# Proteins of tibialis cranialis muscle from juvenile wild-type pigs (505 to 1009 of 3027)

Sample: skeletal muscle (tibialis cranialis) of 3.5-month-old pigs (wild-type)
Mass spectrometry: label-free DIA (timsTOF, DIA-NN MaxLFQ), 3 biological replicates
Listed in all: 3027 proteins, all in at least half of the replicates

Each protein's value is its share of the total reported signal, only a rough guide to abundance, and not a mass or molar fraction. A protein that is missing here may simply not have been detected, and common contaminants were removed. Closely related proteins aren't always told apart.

OTUD6B, ubiquitinyl hydrolase 1: 180 ppm
HSD17B4, Peroxisomal multifunctional enzyme type 2: 180 ppm
ASPN, Asporin: 180 ppm
PPP1CA, Serine/threonine-protein phosphatase: 180 ppm
CALU, Calumenin: 180 ppm
EIF3J, Eukaryotic translation initiation factor 3 subunit J: 180 ppm
ERP29, Endoplasmic reticulum resident protein 29: 170 ppm
RPS9, Small ribosomal subunit protein uS4: 170 ppm
MTPN, Myotrophin: 170 ppm
ETFDH, Electron transfer flavoprotein-ubiquinone oxidoreductase: 170 ppm
SLC25A6: 170 ppm
HSD17B10, 3-hydroxyacyl-CoA dehydrogenase type-2: 170 ppm
LMO7, LIM domain 7: 170 ppm
RPS25, 40S ribosomal protein S25: 170 ppm
RPS8, 40S ribosomal protein S8: 170 ppm
LARS1, Leucine--tRNA ligase, cytoplasmic: 170 ppm
TAGLN2, Transgelin: 170 ppm
FMOD, Fibromodulin: 170 ppm
PSMA6, Proteasome subunit alpha type: 170 ppm
OSBP, Oxysterol-binding protein: 170 ppm
CARNS1, Carnosine synthase 1: 170 ppm
UQCRQ, Cytochrome b-c1 complex subunit 8: 170 ppm
AIFM1, Apoptosis-inducing factor 1, mitochondrial: 170 ppm
DDT, D-dopachrome decarboxylase: 170 ppm
AKR1C8, Aldo-keto reductase: 170 ppm
ANXA11, Annexin: 170 ppm
RPS14, Small ribosomal subunit protein uS11: 160 ppm
PSMA1, Proteasome subunit alpha type: 160 ppm
RNH1, Ribonuclease inhibitor: 160 ppm
PPP3R1, Protein phosphatase 3 regulatory subunit B, alpha: 160 ppm
APOO, MICOS complex subunit: 160 ppm
A0A8W4FHY5, Ig-like domain-containing protein: 160 ppm
FASN, Fatty acid synthase: 160 ppm
ANKRD2, Ankyrin repeat domain-containing protein 2: 160 ppm
CAND2, Cullin associated and neddylation dissociated 2 (putative): 160 ppm
BDH2, Dehydrogenase/reductase SDR family member 6: 160 ppm
SERPINA1, Alpha-1-antitrypsin: 160 ppm
GPX4, Phospholipid hydroperoxide glutathione peroxidase: 160 ppm
GET3, Guided entry of tail-anchored proteins factor 3, ATPase: 160 ppm
CSRP1, Cysteine and glycine-rich protein 1: 160 ppm
UNC45B, Protein unc-45 homolog B: 160 ppm
RPL4, Large ribosomal subunit protein uL4: 160 ppm
ANXA1, Annexin: 160 ppm
MRC2, C-type mannose receptor 2: 160 ppm
IMPA1, Inositol-1-monophosphatase: 160 ppm
CYC1, Cytochrome c1, heme protein, mitochondrial: 160 ppm
USP5, Ubiquitin carboxyl-terminal hydrolase: 160 ppm
NAXD, ATP-dependent (S)-NAD(P)H-hydrate dehydratase: 160 ppm
PSMA4, Proteasome subunit alpha type: 160 ppm
ESD, S-formylglutathione hydrolase: 160 ppm
SRP68, Signal recognition particle subunit SRP68: 150 ppm
CFAP68, Cilia and flagella associated protein 68: 150 ppm
CTSD, Cathepsin D: 150 ppm
KGD4, Alpha-ketoglutarate dehydrogenase subunit 4: 150 ppm
G3BP1, G3BP stress granule assembly factor 1: 150 ppm
NDUFB8, NADH dehydrogenase [ubiquinone] 1 beta subcomplex subunit 8, mitochondrial: 150 ppm
FAU, Small ribosomal subunit protein eS30: 150 ppm
YWHAH, Tyrosine 3-monooxygenase/tryptophan 5-monooxygenase activation protein eta: 150 ppm
ANXA7, Annexin: 150 ppm
HSPB7, Heat shock protein beta-7: 150 ppm
PSME1, Proteasome activator complex subunit 1: 150 ppm
NRAP, Nebulin-related-anchoring protein: 150 ppm
PSMC3, 26S proteasome regulatory subunit 6A: 150 ppm
SEC23IP, SEC23-interacting protein: 150 ppm
CCT3, T-complex protein 1 subunit gamma: 150 ppm
PFDN1, Prefoldin subunit 1: 150 ppm
ACAD8, Isobutyryl-CoA dehydrogenase, mitochondrial: 150 ppm
SERPINH1, Serpin H1: 150 ppm
FAHD2A, Fumarylacetoacetase-like C-terminal domain-containing protein: 150 ppm
GLRX3, Glutaredoxin 3: 150 ppm
ACOT13, Acyl-coenzyme A thioesterase 13: 150 ppm
CCT5, T-complex protein 1 subunit epsilon: 150 ppm
LMOD3: 150 ppm
CALR, Calreticulin: 140 ppm
PPP1CB, Serine/threonine-protein phosphatase PP1-beta catalytic subunit: 140 ppm
PCBP2, Poly(rC) binding protein 2: 140 ppm
MYPN, Myopalladin: 140 ppm
FARSB, Phenylalanine--tRNA ligase beta subunit: 140 ppm
LAMC1, Laminin subunit gamma-1: 140 ppm
RPS21, Small ribosomal subunit protein eS21: 140 ppm
AK3, GTP:AMP phosphotransferase AK3, mitochondrial: 140 ppm
ATP1A1, Sodium/potassium-transporting ATPase subunit alpha: 140 ppm
RPS19, Small ribosomal subunit protein eS19: 140 ppm
LOC100127131, Tubulin alpha chain: 140 ppm
BCAT2, Branched-chain-amino-acid aminotransferase, mitochondrial: 140 ppm
S100A10, Protein S100-A10: 140 ppm
A1BG, Alpha-1-B glycoprotein: 140 ppm
USP9X, ubiquitinyl hydrolase 1: 140 ppm
LTA4H, Leukotriene A(4) hydrolase: 140 ppm
SDHC, Succinate dehydrogenase cytochrome b560 subunit, mitochondrial: 140 ppm
CHCHD3, Coiled-coil-helix-coiled-coil-helix domain containing 3: 140 ppm
SARNP, SAP domain-containing ribonucleoprotein: 140 ppm
PSMD13, 26S proteasome non-ATPase regulatory subunit 13: 140 ppm
MAP3K20, Mitogen-activated protein kinase kinase kinase 20: 140 ppm
SMS, Spermine synthase: 140 ppm
LOC100155195, GB1/RHD3-type G domain-containing protein: 140 ppm
CCT8, T-complex protein 1 subunit theta: 140 ppm
TCP1, T-complex protein 1 subunit alpha: 140 ppm
WDR77, Methylosome protein WDR77: 140 ppm
FGG, Fibrinogen gamma chain: 140 ppm
DNAJB4, DnaJ heat shock protein family (Hsp40) member B4: 140 ppm
HSDL2, Hydroxysteroid dehydrogenase-like protein 2: 140 ppm
LRPPRC, Leucine-rich PPR motif-containing protein, mitochondrial: 140 ppm
GNB1, G protein subunit beta 1: 140 ppm
NUCB2, EF-hand domain-containing protein: 140 ppm
SPTBN1, Spectrin beta chain: 140 ppm
RABGGTA, Geranylgeranyl transferase type-2 subunit alpha: 140 ppm
COL3A1, Collagen type III alpha 1 chain: 140 ppm
FXR1, RNA-binding protein FXR1: 140 ppm
PALLD, Palladin: 140 ppm
LAMB2, Laminin subunit beta-2: 140 ppm
LANCL1, Glutathione S-transferase LANCL1: 140 ppm
SSB, Lupus La protein: 140 ppm
MAP2K6, mitogen-activated protein kinase kinase: 130 ppm
NIPSNAP3A, Nipsnap homolog 3B: 130 ppm
RPL30, Large ribosomal subunit protein eL30: 130 ppm
VAPA, Vesicle-associated membrane protein-associated protein A: 130 ppm
SPTAN1, Spectrin alpha, non-erythrocytic 1: 130 ppm
TGM2, Protein-glutamine gamma-glutamyltransferase 2: 130 ppm
LYPLA1, Acyl-protein thioesterase 1: 130 ppm
TNXB, Tenascin XB: 130 ppm
UTRN, Utrophin: 130 ppm
ACP1, Low molecular weight phosphotyrosine protein phosphatase: 130 ppm
QDPR, Dihydropteridine reductase: 130 ppm
RPL12, Large ribosomal subunit protein uL11: 130 ppm
RPS27L, 40S ribosomal protein S27: 130 ppm
UBE2K, Ubiquitin conjugating enzyme E2 K: 130 ppm
STOM, Stomatin: 130 ppm
FAM136A, Protein FAM136A: 130 ppm
ATP1A2, Sodium/potassium-transporting ATPase subunit alpha-2: 130 ppm
RPL19, Ribosomal protein L19: 130 ppm
DARS1, Aspartate--tRNA ligase, cytoplasmic: 130 ppm
HNRNPK, Heterogeneous nuclear ribonucleoprotein K: 130 ppm
ARL6IP5, PRA1 family protein 3: 130 ppm
HSD17B12, Very-long-chain 3-oxoacyl-CoA reductase: 130 ppm
NPEPPS, Aminopeptidase: 130 ppm
CKAP5, Cytoskeleton-associated protein 5: 130 ppm
SPARC, SPARC: 130 ppm
MAPK9, Stress-activated protein kinase JNK: 130 ppm
CRYZ, Quinone oxidoreductase: 130 ppm
PSMB1, Proteasome subunit beta: 130 ppm
THOP1, Thimet oligopeptidase: 130 ppm
PSMB7, Proteasome subunit beta type-7: 130 ppm
PSMA3, Proteasome subunit alpha type: 130 ppm
AHCY, Adenosylhomocysteinase: 130 ppm
UCKL1, Uridine-cytidine kinase: 130 ppm
CUL5, Cullin 5: 130 ppm
PTER, N-acetyltaurine hydrolase: 130 ppm
PTPA, Serine/threonine-protein phosphatase 2A activator: 130 ppm
C3, Complement C3: 120 ppm
GSTO1, Glutathione S-transferase omega-1: 120 ppm
NUDC, Nuclear migration protein nudC: 120 ppm
TLN1, Talin 1: 120 ppm
MYL9, Myosin regulatory light polypeptide 9: 120 ppm
SCRN3, Secernin 3: 120 ppm
MATR3, Matrin-3: 120 ppm
CMYA5, Cardiomyopathy-associated protein 5: 120 ppm
RPLP2, Large ribosomal subunit protein P2: 120 ppm
ARF5, ADP-ribosylation factor: 120 ppm
HNRNPDL, Heterogeneous nuclear ribonucleoprotein D-like: 120 ppm
PABPC4, Polyadenylate-binding protein: 120 ppm
TMEM109, Transmembrane protein 109: 120 ppm
PARVB, Parvin beta: 120 ppm
MYBPH, Myosin-binding protein H: 120 ppm
TXNDC17, Thioredoxin domain-containing protein 17: 120 ppm
CDC37, Hsp90 co-chaperone Cdc37: 120 ppm
DYNC1LI2, Dynein light intermediate chain: 120 ppm
SH3GLB2, Endophilin-B2: 120 ppm
NDUFA7, NADH dehydrogenase [ubiquinone] 1 alpha subcomplex subunit 7: 120 ppm
CRKL, Crk-like protein: 120 ppm
C1QBP, Complement component 1 Q subcomponent-binding protein, mitochondrial: 120 ppm
FSCN1, Fascin: 120 ppm
ALDH6A1, Methylmalonate-semialdehyde/malonate-semialdehyde dehydrogenase [acylating], mitochondrial: 120 ppm
FKBP2, peptidylprolyl isomerase: 120 ppm
SMTNL2, Smoothelin like 2: 120 ppm
RPL15, Ribosomal protein L15: 120 ppm
PPP2R2A, Serine/threonine-protein phosphatase 2A 55 kDa regulatory subunit B alpha isoform: 120 ppm
CAMK2G, calcium/calmodulin-dependent protein kinase: 120 ppm
IARS1, isoleucine--tRNA ligase: 120 ppm
IDI1, isopentenyl-diphosphate Delta-isomerase: 120 ppm
RPL26, Ribosomal protein L26: 120 ppm
CHM, Rab proteins geranylgeranyltransferase component A: 120 ppm
RAD23B, UV excision repair protein RAD23: 120 ppm
HNRNPH1, Heteroous nuclear ribonucleoprotein H1: 110 ppm
RPL32, Large ribosomal subunit protein eL32: 110 ppm
CMPK1, UMP-CMP kinase: 110 ppm
FAM114A2, Family with sequence similarity 114 member A2: 110 ppm
GRHPR, Glyoxylate reductase/hydroxypyruvate reductase: 110 ppm
RDX, Radixin: 110 ppm
RPS2, Small ribosomal subunit protein uS5: 110 ppm
FN1, Fibronectin: 110 ppm
PCCA, Propionyl-CoA carboxylase alpha chain, mitochondrial: 110 ppm
YBX1, Y-box binding protein 1: 110 ppm
IGHM, Ig mu chain C region: 110 ppm
TLN2, Talin 2: 110 ppm
IAH1, Isoamyl acetate-hydrolyzing esterase 1 homolog: 110 ppm
RAD23A, UV excision repair protein RAD23: 110 ppm
ENDOD1, Endonuclease domain containing 1: 110 ppm
IDH1, Isocitrate dehydrogenase [NADP]: 110 ppm
BSG, Basigin: 110 ppm
CAT, Catalase: 110 ppm
RPL36, 60S ribosomal protein L36: 110 ppm
RPL3L, 60S ribosomal protein L3-like: 110 ppm
EHD2, EH domain containing 2: 110 ppm
RPS3A, Small ribosomal subunit protein eS1: 110 ppm
VBP1, Prefoldin subunit 3: 110 ppm
MSH4, Geranylgeranyl transferase type-2 subunit beta: 110 ppm
CAST, Calpastatin: 110 ppm
TUBB2A, Tubulin beta chain: 110 ppm
FBLN5, Fibulin-5: 110 ppm
VAPB, Vesicle-associated membrane protein-associated protein B: 110 ppm
BPGM, Phosphoglycerate mutase: 110 ppm
DNAJA4, DnaJ heat shock protein family (Hsp40) member A4: 110 ppm
SNTB1, Beta-1-syntrophin: 110 ppm
CAVIN4, Muscle-restricted coiled-coil protein: 110 ppm
RPS16, Small ribosomal subunit protein uS9: 110 ppm
AHNAK2, AHNAK nucleoprotein 2: 110 ppm
MAP4, Microtubule-associated protein: 110 ppm
CLTC, Clathrin heavy chain: 110 ppm
ECPAS, Proteasome adapter and scaffold protein ECM29: 110 ppm
UBE2M, NEDD8-conjugating enzyme UBC12: 110 ppm
DUSP28, Dual specificity phosphatase 28: 110 ppm
CZIB, CXXC motif containing zinc binding protein: 110 ppm
CAPNS1, Calpain small subunit 1: 110 ppm
CP: 110 ppm
NAP1L1, Nucleosome assembly protein 1 like 1: 100 ppm
PDIA5, Protein disulfide-isomerase A5: 100 ppm
EIF4E, Eukaryotic translation initiation factor 4E: 100 ppm
CORO6, Coronin: 100 ppm
TST, Sulfurtransferase: 100 ppm
ALDH4A1, Delta-1-pyrroline-5-carboxylate dehydrogenase, mitochondrial: 100 ppm
COQ10A, Coenzyme Q10A: 100 ppm
YWHAB, Tyrosine 3-monooxygenase/tryptophan 5-monooxygenase activation protein beta: 100 ppm
PPP1R7, Protein phosphatase 1 regulatory subunit 7: 100 ppm
RAB21: 100 ppm
TFAM, Transcription factor A, mitochondrial: 100 ppm
PDP1, [Pyruvate dehydrogenase [acetyl-transferring]]-phosphatase 1, mitochondrial: 100 ppm
RPL5, Large ribosomal subunit protein uL18: 100 ppm
MAP2K1, Dual specificity mitogen-activated protein kinase kinase 1: 100 ppm
GPD2, Glycerol-3-phosphate dehydrogenase: 100 ppm
FLNA, Filamin A: 100 ppm
PSMC2, 26S proteasome regulatory subunit 7: 100 ppm
CAPN1, Calpain-1 catalytic subunit: 100 ppm
CCT7, T-complex protein 1 subunit eta: 100 ppm
RPL22, Large ribosomal subunit protein eL22: 100 ppm
HIKESHI, Protein Hikeshi: 100 ppm
RPS12, Small ribosomal subunit protein eS12: 100 ppm
RBP4, Retinol-binding protein 4: 100 ppm
PRKAA2, 5'-AMP-activated protein kinase catalytic subunit alpha-2: 100 ppm
PSMA7, Proteasome subunit alpha type: 100 ppm
TIMM8A, Mitochondrial import inner membrane translocase subunit: 100 ppm
NDUFB7, NADH dehydrogenase [ubiquinone] 1 beta subcomplex subunit 7: 100 ppm
EIF3A, Eukaryotic translation initiation factor 3 subunit A: 100 ppm
HINT1, Histidine triad nucleotide binding protein 1: 100 ppm
GSK3B, Glycogen synthase kinase-3 beta: 100 ppm
HSPA4, Heat shock 70 kDa protein 4: 100 ppm
SAMM50, Sorting and assembly machinery component 50 homolog: 99 ppm
MOBKL3, MOB family member 4, phocein: 99 ppm
DAG1, Dystroglycan 1: 99 ppm
JPH1, Junctophilin: 99 ppm
HNRNPA1, Heteroous nuclear ribonucleoprotein A1: 99 ppm
PPA1, inorganic diphosphatase: 99 ppm
BDH1, D-beta-hydroxybutyrate dehydrogenase, mitochondrial: 98 ppm
ATP1B1, Sodium/potassium-transporting ATPase subunit beta-1: 98 ppm
TPP2, Tripeptidyl-peptidase 2: 98 ppm
CLEC3B, C-type lectin domain family 3 member B: 98 ppm
KPNA4, Importin subunit alpha: 98 ppm
ALDH7A1, Alpha-aminoadipic semialdehyde dehydrogenase: 98 ppm
ACO1, Cytoplasmic aconitate hydratase: 98 ppm
TPPP3, Tubulin polymerization-promoting protein family member 3: 98 ppm
TIPRL, TIP41-like protein: 98 ppm
RHOA, Ras homolog family member A: 98 ppm
HSPG2, Basement membrane-specific heparan sulfate proteoglycan core protein: 97 ppm
RAB5A, Ras-related protein Rab-5A: 97 ppm
PRKACA, cAMP-dependent protein kinase catalytic subunit alpha: 97 ppm
VPS4A, vesicle-fusing ATPase: 97 ppm
RPS24, 40S ribosomal protein S24: 96 ppm
RPL27, Large ribosomal subunit protein eL27: 96 ppm
DMAC2L, ATP synthase subunit s, mitochondrial: 96 ppm
EHD1, EH domain-containing protein 1: 96 ppm
A0A287A4Y3, Ig-like domain-containing protein: 95 ppm
STAU1, Double-stranded RNA-binding protein Staufen homolog 1: 95 ppm
NAXE, NAD(P)H-hydrate epimerase: 95 ppm
RPS4X, 40S ribosomal protein S4: 95 ppm
APIP, Methylthioribulose-1-phosphate dehydratase: 95 ppm
HSPE1, 10 kDa heat shock protein, mitochondrial: 95 ppm
ATP5PF, ATP synthase peripheral stalk subunit F6, mitochondrial: 95 ppm
RPL18, Large ribosomal subunit protein eL18: 95 ppm
NPEPL1, Aminopeptidase like 1: 95 ppm
DDB1, DNA damage-binding protein 1: 94 ppm
PDCD6IP, Programmed cell death 6-interacting protein: 94 ppm
MAPRE3, Microtubule-associated protein RP/EB family member 3: 94 ppm
SGCD, Sarcoglycan delta: 94 ppm
SERPIND1, Heparin cofactor 2: 94 ppm
CORO1B, Coronin: 94 ppm
R3HDM2: 94 ppm
DUSP29, Dual specificity phosphatase 29: 94 ppm
PGAM1, Phosphoglycerate mutase: 94 ppm
CORO1C, Coronin: 94 ppm
PSMB3, Proteasome subunit beta: 93 ppm
THY1, Thy-1 membrane glycoprotein: 93 ppm
NID2, Nidogen-2: 93 ppm
LAMB1, Laminin subunit beta-1: 93 ppm
CPT2, Carnitine O-palmitoyltransferase 2, mitochondrial: 93 ppm
FUNDC2, FUN14 domain-containing protein 2: 93 ppm
NAP1L4, Nucleosome assembly protein 1 like 4: 93 ppm
COPB1, Coatomer subunit beta: 92 ppm
LRRC20, Leucine rich repeat containing 20: 92 ppm
NIT2, Omega-amidase NIT2: 92 ppm
LIMCH1, LIM and calponin homology domains 1: 91 ppm
SNTA1: 91 ppm
MRI1, Methylthioribose-1-phosphate isomerase: 91 ppm
LOC106504545, Serpin domain-containing protein: 91 ppm
FLNB, Filamin B: 91 ppm
DDOST, Dolichyl-diphosphooligosaccharide--protein glycosyltransferase 48 kDa subunit: 91 ppm
ARPC3, Actin-related protein 2/3 complex subunit 3: 91 ppm
DCTN1, Dynactin subunit 1: 91 ppm
GBE1, 1,4-alpha-glucan-branching enzyme: 91 ppm
RARS1, Arginine--tRNA ligase, cytoplasmic: 90 ppm
YWHAQ, 14-3-3 protein theta: 90 ppm
FLII, Protein flightless-1 homolog: 90 ppm
PSMD1, 26S proteasome non-ATPase regulatory subunit 1: 90 ppm
BLMH, Bleomycin hydrolase: 90 ppm
RPS15A, Small ribosomal subunit protein uS8: 90 ppm
CHCHD2, Coiled-coil-helix-coiled-coil-helix domain containing 2: 90 ppm
MPI, Mannose-6-phosphate isomerase: 90 ppm
GPX1: 89 ppm
SPAG8, Sperm associated antigen 8: 89 ppm
ADCY3, Adenylate cyclase type 3: 89 ppm
PSMD14, 26S proteasome non-ATPase regulatory subunit 14: 89 ppm
QNG1, Queuosine 5'-phosphate N-glycosylase/hydrolase: 89 ppm
PIN1, Peptidyl-prolyl cis-trans isomerase: 88 ppm
CLPP, ATP-dependent Clp protease proteolytic subunit: 88 ppm
TRIP10, Thyroid hormone receptor interactor 10: 88 ppm
NDUFA6, NADH dehydrogenase [ubiquinone] 1 alpha subcomplex subunit 6: 88 ppm
SRSF1, Serine/arginine-rich splicing factor 1: 88 ppm
ARF1, ADP ribosylation factor 1: 87 ppm
ADSL, Adenylosuccinate lyase: 87 ppm
RPL23, Large ribosomal subunit protein uL14: 87 ppm
MTCH2, Uncharacterized protein: 87 ppm
ACADSB, Short/branched chain specific acyl-CoA dehydrogenase, mitochondrial: 87 ppm
KPNB1, Importin subunit beta-1: 87 ppm
CLTB, Clathrin light chain: 87 ppm
NIF3L1, NIF3-like protein 1: 86 ppm
DPP3, Dipeptidyl peptidase 3: 86 ppm
CAV1, Caveolin-1: 86 ppm
GMPR, GMP reductase: 86 ppm
EML1, EMAP like 1: 86 ppm
TXLNB, Taxilin beta: 86 ppm
A0A286ZUL8, Ig-like domain-containing protein: 86 ppm
JPH2, Junctophilin 2: 86 ppm
DPYSL2, Dihydropyrimidinase-related protein 2: 85 ppm
CSE1L, Exportin-2: 85 ppm
SIRT5, NAD-dependent protein deacylase sirtuin-5, mitochondrial: 85 ppm
POSTN, Periostin: 84 ppm
VPS26A, VPS26, retromer complex component A: 84 ppm
PREP, Prolyl endopeptidase: 84 ppm
CDKN1B, Cyclin-dependent kinase inhibitor 1B: 84 ppm
CA1, Carbonic anhydrase: 84 ppm
NEXN, Nexilin: 84 ppm
HNRNPC, Heterogeneous nuclear ribonucleoproteins C1/C2 isoform X2: 84 ppm
MAOB, Amine oxidase [flavin-containing] B: 84 ppm
L2HGDH, L-2-hydroxyglutarate dehydrogenase, mitochondrial: 84 ppm
UBFD1, Ubiquitin domain-containing protein UBFD1: 83 ppm
PSAP, Prosaposin: 83 ppm
SETD7, Histone-lysine N-methyltransferase SETD7: 83 ppm
CFB, Complement factor B: 83 ppm
PSMD5, 26S proteasome non-ATPase regulatory subunit 5: 83 ppm
CCT4, T-complex protein 1 subunit delta: 83 ppm
COQ7, 5-demethoxyubiquinone hydroxylase, mitochondrial: 83 ppm
USO1, General vesicular transport factor p115: 83 ppm
PRDX4, thioredoxin-dependent peroxiredoxin: 83 ppm
SLMAP, Sarcolemmal membrane-associated protein: 82 ppm
COQ6, Ubiquinone biosynthesis monooxygenase COQ6, mitochondrial: 82 ppm
ECH1, Delta(3,5)-Delta(2,4)-dienoyl-CoA isomerase, mitochondrial: 82 ppm
IGFN1, Immunoglobulin-like and fibronectin type III domain-containing protein 1: 82 ppm
CPT1B, Carnitine O-palmitoyltransferase 1, muscle isoform: 82 ppm
LMOD2, Leiomodin-2: 82 ppm
SBDS, Ribosome maturation protein SBDS: 82 ppm
APMAP, Adipocyte plasma membrane-associated protein: 81 ppm
MT-ND5, NADH-ubiquinone oxidoreductase chain 5: 81 ppm
UCHL5, Ubiquitin carboxyl-terminal hydrolase isozyme L5: 81 ppm
RTN4IP1, NAD(P)H oxidoreductase RTN4IP1, mitochondrial: 81 ppm
COPS3, COP9 signalosome complex subunit 3: 80 ppm
C7, Complement component C7: 80 ppm
PDIA4, Protein disulfide-isomerase A4: 80 ppm
RPL6, Large ribosomal subunit protein eL6: 80 ppm
THBS4, Thrombospondin-4: 80 ppm
CLIC5, Chloride intracellular channel protein: 80 ppm
HNRNPU, Heteroous nuclear ribonucleoprotein U: 80 ppm
TRDN, Triadin: 80 ppm
MTX2, Metaxin-2: 80 ppm
DDX1, ATP-dependent RNA helicase: 80 ppm
COPS4, COP9 signalosome complex subunit 4: 79 ppm
DDAH2, DDAH family member 2, ADMA-independent: 79 ppm
RPL7A, 60S ribosomal protein L7a: 79 ppm
MPC2, Mitochondrial pyruvate carrier: 79 ppm
UBL5, Ubiquitin-like protein 5: 79 ppm
VTN, Vitronectin: 79 ppm
CASQ2, Calsequestrin: 78 ppm
GDI1, Rab GDP dissociation inhibitor: 78 ppm
RAB14, Ras-related protein Rab-14: 78 ppm
SH3BGRL, SH3 domain-binding glutamic acid-rich-like protein: 78 ppm
SVIL, Supervillin: 78 ppm
PDIA6, Protein disulfide-isomerase A6: 78 ppm
ADPRHL1, Inactive ADP-ribosyltransferase ARH2: 78 ppm
MLEC, Malectin: 77 ppm
PRR33, Proline rich 33: 77 ppm
SHMT2, Serine hydroxymethyltransferase: 77 ppm
COPB2, Coatomer subunit beta': 77 ppm
VPS13C, Vacuolar protein sorting 13 homolog C: 77 ppm
CYB5R1, cytochrome-b5 reductase: 76 ppm
EIF1AX, Eukaryotic translation initiation factor 4C: 76 ppm
DYNC1LI1, Dynein light intermediate chain: 76 ppm
CAVIN3, Caveolae associated protein 3: 76 ppm
DYNLRB1, Dynein light chain roadblock: 75 ppm
DDX39B, Spliceosome RNA helicase DDX39B: 75 ppm
SUB1, Activated RNA polymerase II transcriptional coactivator p15: 75 ppm
CLIC1, Chloride intracellular channel protein: 75 ppm
RTCB, RNA-splicing ligase RtcB homolog: 75 ppm
HNRNPD, Heterogeneous nuclear ribonucleoprotein D0: 75 ppm
ABCE1, ATP-binding cassette sub-family E member 1: 75 ppm
COASY, Bifunctional coenzyme A synthase: 75 ppm
PSPH, Phosphoserine phosphatase: 75 ppm
PLG, Plasminogen: 74 ppm
MCCC1, Methylcrotonyl-CoA carboxylase subunit 1: 74 ppm
A0A5G2R996, KASH domain-containing protein: 74 ppm
PTGES3, Prostaglandin E synthase 3: 74 ppm
MYO18B, Myosin XVIIIB: 74 ppm
PSMD3, 26S proteasome non-ATPase regulatory subunit 3: 74 ppm
TKT, transketolase: 74 ppm
XPNPEP1, Xaa-Pro aminopeptidase 1: 73 ppm
EPHX2, Epoxide hydrolase 2: 73 ppm
DCTN2, Dynactin subunit 2: 73 ppm
AHCYL2, Adenosylhomocysteinase like 2: 73 ppm
MANF, Mesencephalic astrocyte derived neurotrophic factor: 73 ppm
LASP1, LIM and SH3 domain protein 1: 73 ppm
HNRNPM, Heterogeneous nuclear ribonucleoprotein M: 73 ppm
RANGAP1, Ran GTPase-activating protein 1: 73 ppm
CNN1, Calponin-1: 72 ppm
APOH, Beta-2-glycoprotein 1: 72 ppm
SEPTIN7, Septin: 72 ppm
AK2, Adenylate kinase 2, mitochondrial: 72 ppm
PFDN2, Prefoldin subunit 2: 72 ppm
COPS2, COP9 signalosome complex subunit 2: 72 ppm
PPP1R2, Protein phosphatase 1 regulatory inhibitor subunit 2: 72 ppm
ECI2, Enoyl-CoA delta isomerase 2: 71 ppm
PITHD1, PITH domain-containing protein 1: 71 ppm
F9, Coagulation factor IX: 71 ppm
RPL35, Large ribosomal subunit protein uL29: 71 ppm
SLC25A5, ADP/ATP translocase: 71 ppm
CAPZA1, F-actin-capping protein subunit alpha-1: 70 ppm
ETHE1, Persulfide dioxygenase ETHE1, mitochondrial: 70 ppm
PSMD11, 26S proteasome non-ATPase regulatory subunit 11: 70 ppm
KPNA6, Importin subunit alpha: 70 ppm
PRKAG1, 5'-AMP-activated protein kinase subunit gamma-1: 70 ppm
CAMK2A, calcium/calmodulin-dependent protein kinase: 70 ppm
RAB11B, small monomeric GTPase: 70 ppm
L3HYPDH, trans-L-3-hydroxyproline dehydratase: 70 ppm
COQ3, Ubiquinone biosynthesis O-methyltransferase, mitochondrial: 70 ppm
RPL10, Large ribosomal subunit protein uL16: 69 ppm
RPL14, Large ribosomal subunit protein eL14: 69 ppm
DST, Dystonin: 69 ppm
LAMA4, Laminin subunit alpha-4: 69 ppm
EIF3F, Eukaryotic translation initiation factor 3 subunit F: 69 ppm
MMUT, Methylmalonyl-CoA mutase, mitochondrial: 69 ppm
SPTB, Spectrin beta chain: 69 ppm
COX6C, Cytochrome c oxidase subunit 6C: 69 ppm
PGM5, Phosphoglucomutase 5: 69 ppm
S100A1, Protein S100-A1: 68 ppm
TBCB, Tubulin-folding cofactor B: 68 ppm
BZW2, eIF5-mimic protein 1: 68 ppm
VAT1, Synaptic vesicle membrane protein VAT-1 homolog: 68 ppm
FN3K, protein-ribulosamine 3-kinase: 68 ppm
ANXA4, Annexin A4: 68 ppm
H1-0, Histone H1.0: 68 ppm
COPS7A, COP9 signalosome subunit 7A: 68 ppm
KARS1, Lysine--tRNA ligase: 68 ppm
PRKAB2, 5'-AMP-activated protein kinase subunit beta-1: 67 ppm
RPS10, Small ribosomal subunit protein eS10: 67 ppm
EIF2S1, Eukaryotic translation initiation factor 2 subunit 1: 67 ppm
FBN1, Fibrillin-1: 67 ppm
LONP1, Lon protease homolog, mitochondrial: 67 ppm
KLHL31, Kelch-like protein 31: 67 ppm
RPS20, Small ribosomal subunit protein uS10: 67 ppm
FRMD3, FERM domain-containing protein 3: 67 ppm
PSMC6, 26S proteasome regulatory subunit 10B: 67 ppm
LOC102158609, Phosphoethanolamine/phosphocholine phosphatase: 67 ppm
SRPRB, Signal recognition particle receptor subunit beta: 67 ppm
SNRPD3, Small nuclear ribonucleoprotein Sm D3: 67 ppm
MLIP, Muscular LMNA interacting protein: 67 ppm
ALDH1A1, Aldehyde dehydrogenase 1A1: 67 ppm
TXNL1, Thioredoxin like 1: 66 ppm
EIF6, Eukaryotic translation initiation factor 6: 66 ppm
NDUFA11, NADH dehydrogenase [ubiquinone] 1 alpha subcomplex subunit 11: 66 ppm
HNRNPA3, Heterogeneous nuclear ribonucleoprotein A3: 66 ppm
EPM2A, Laforin: 66 ppm
ASPH, Aspartyl/asparaginyl beta-hydroxylase: 66 ppm
OXSR1, Serine/threonine-protein kinase OSR1: 66 ppm
EML2, EMAP like 2: 65 ppm
PSMA2, Proteasome subunit alpha type: 65 ppm
FHOD1, Formin homology 2 domain containing 1: 65 ppm
PBDC1, Polysaccharide biosynthesis domain containing 1: 65 ppm
PSMD7, 26S proteasome non-ATPase regulatory subunit 7: 65 ppm
MAPT, Microtubule-associated protein: 65 ppm